**Elongation factor G, mitochondrial (Gfm1), Rattus norvegicus**

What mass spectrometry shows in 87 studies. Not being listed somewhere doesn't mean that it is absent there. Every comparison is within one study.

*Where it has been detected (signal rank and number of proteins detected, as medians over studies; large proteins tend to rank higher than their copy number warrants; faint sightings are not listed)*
R28 cells	no. 230 of 4200 (1 study)
left ventricle	no. 450 of 5400 (1 study)
atrial cardiomyocytes	no. 440 of 4400 (1 study)
left atrium	no. 620 of 5600 (1 study)
right ventricle	no. 480 of 3200 (2 studies, 450 to 510)
heart left ventricle	no. 500 of 3300 (4 studies, 270 to 670)
INS-1 832/13 cells	no. 510 of 3200 (1 study)
INS-1 cells	no. 650 of 5000 (1 study)
right atrium	no. 700 of 5700 (1 study)
cardiomyocytes	no. 560 of 3500 (4 studies, 240 to 1300)
heart ventricle	no. 470 of 2100 (1 study)
primitive heart tube	no. 950 of 7100 (1 study)
spermatocytes	no. 760 of 4300 (1 study)
Sertoli cells	no. 880 of 4400 (1 study)
heart	no. 610 of 2100 (14 studies, middle half 400 to 680)
cardiomyocyte-neuron co-culture	no. 660 of 2500 (1 study)
neurointermediate lobe of pituitary	no. 1200 of 7400 (2 studies, 1100 to 1300)
INS-1E cells	no. 1200 of 6300 (2 studies, 1000 to 1300)
kidney	no. 950 of 4000 (6 studies, 780 to 1500)
spermatids	no. 1000 of 4200 (1 study)
kidney tubules	no. 1300 of 5900 (1 study)
oligodendrocyte precursor cells	no. 1000 of 3400 (1 study)
frontal cortex	no. 1300 of 5800 (2 studies, 1000 to 1600)
RCS cells	no. 1000 of 3400 (1 study)
lateral septum	no. 1100 of 3800 (1 study)
glomerulus	no. 1400 of 6200 (1 study)
plantaris muscle	no. 600 of 1100 (1 study)
muscle	no. 700 of 1400 (1 study)
heart primordium	no. 1600 of 7200 (1 study)
spinal cord	no. 1500 of 6200 (3 studies, 1500 to 3100)
skeletal muscle	no. 1000 of 2600 (2 studies, 950 to 1000)
NR8383 macrophages	no. 740 of 1300 (1 study)
cerebellar white matter	no. 1400 of 4900 (1 study)
NR8383 cells	no. 1200 of 3700 (2 studies, 860 to 1600)
medial prefrontal cortex	no. 1400 of 4500 (1 study)
cerebellum molecular layer	no. 1500 of 5100 (1 study)
liver	no. 1300 of 3300 (12 studies, middle half 1000 to 1400)
bone marrow mesenchymal stromal cells	no. 2000 of 7300 (1 study)
cardiac fibroblasts	no. 1200 of 2800 (1 study)
astrocytes	no. 1500 of 3700 (1 study)
cortical neurons	no. 1800 of 4700 (1 study)
medial amygdala	no. 2000 of 4500 (1 study)
cultured neuronal cells	no. 2400 of 6300 (1 study)
hippocampus	no. 2100 of 4600 (8 studies, middle half 1700 to 2400)
brain	no. 1800 of 3300 (5 studies, 1300 to 2500)
testis	no. 2100 of 4200 (2 studies, 1900 to 2300)
thymus	no. 2200 of 3800 (1 study)
submandibular gland	no. 2600 of 4700 (1 study)
lung	no. 3300 of 7600 (2 studies, 2800 to 3800)
prostate	no. 2400 of 3900 (1 study)
trigeminal ganglion	no. 2700 of 4800 (1 study)
neocortex	no. 2300 of 3300 (1 study)
nucleus accumbens	no. 3100 of 5900 (2 studies, 3100 to 3200)

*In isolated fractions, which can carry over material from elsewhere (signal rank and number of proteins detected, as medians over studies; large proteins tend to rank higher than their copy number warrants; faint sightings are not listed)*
INS-1E cells, membranes	no. 580 of 9300 (1 study)
cardiomyocytes, membranes and myofilaments	no. 280 of 1500 (1 study)
right ventricle, mitochondria	no. 360 of 2500 (1 study)
frontal cortex, synaptosomes	no. 700 of 6700 (1 study)
L6 myoblasts, membranes	no. 1700 of 6200 (1 study)
INS-1E cells, nucleus	no. 2400 of 9300 (1 study)

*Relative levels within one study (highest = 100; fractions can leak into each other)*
left ventricle 100, right ventricle 96, left atrium 53, right atrium 43
heart 100, kidney 53, skeletal muscle 43, liver 26, down to lung 5
kidney 100, skeletal muscle 57, testis 22, lung 15
fractions of INS-1E cells: membranes 100, whole 38, nucleus 17, cytoplasm 1

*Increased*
angiotumoroid (tumor cells plus microvascular fragments) vs microvascular fragment spheroid [angiotumoroids of primary rat breast tumor cells co-cultured with adipose-derived microvascular fragments in low-attachment culture vs spheroids of rat adipose-derived microvascular fragments grown in low-attachment culture]: 1.7-fold (n=4)
7-day myotubes vs undifferentiated myoblasts [membrane-enriched fraction of rat L6 myoblast cell line differentiated into myotubes]: 1.7-fold (n=3)

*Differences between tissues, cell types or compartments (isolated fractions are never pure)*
cardiac fibroblasts vs cardiomyocytes [Rattus norvegicus]: 3.4-fold lower (n=3)
cytoplasm vs total lysate [Rattus norvegicus INS-1E cells]: 36-fold lower (n=3)
membrane fraction vs total lysate [Rattus norvegicus INS-1E cells]: 2.1-fold higher (n=3)
nucleus vs total lysate [Rattus norvegicus INS-1E cells]: 2.3-fold lower (n=3)
kidney vs lung [Rattus norvegicus]: 11-fold higher (n=8, technical repeats)
left atrium vs left ventricle [heart tissue of rats]: 1.9-fold lower (n=3)
lung vs kidney [Rattus norvegicus]: 7.3-fold lower (n=4)
skeletal muscle vs liver, both fresh frozen [Rattus norvegicus]: 2.3-fold higher (n=4)
right atrium vs right ventricle [heart tissue of rats]: 2.2-fold lower (n=3)
leg muscle vs kidney [Rattus norvegicus]: 1.6-fold lower (n=4)
testis vs liver, both fresh frozen [Rattus norvegicus]: 1.7-fold lower (n=4)
testis vs kidney [Rattus norvegicus]: 4.4-fold lower (n=4)